# Os10g0492300 protein (Os10g0492300) in Oryza sativa [Q0IWS0]

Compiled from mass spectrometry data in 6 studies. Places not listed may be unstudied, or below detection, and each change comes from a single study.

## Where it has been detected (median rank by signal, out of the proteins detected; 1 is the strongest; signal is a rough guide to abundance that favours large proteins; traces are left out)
- leaf  #350 of 6800 (4 studies, 120 to 4900)
- seedling  #370 of 4200 (1 study)
- shoot  #2900 of 4300 (1 study)
- shoot (Oryza sativa with Rhizoctonia solani)  #3000 of 4300 (1 study)

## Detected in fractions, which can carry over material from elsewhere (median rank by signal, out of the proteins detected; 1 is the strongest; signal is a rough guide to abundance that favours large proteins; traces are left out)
- shoot, extracellular vesicles  #1200 of 3900 (1 study)

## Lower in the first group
- leaves of greenhouse-grown Oryza sativa cv. Nipponbare plants; Schizotetranychus oryzae infestation vs control: 1.9x (n=3)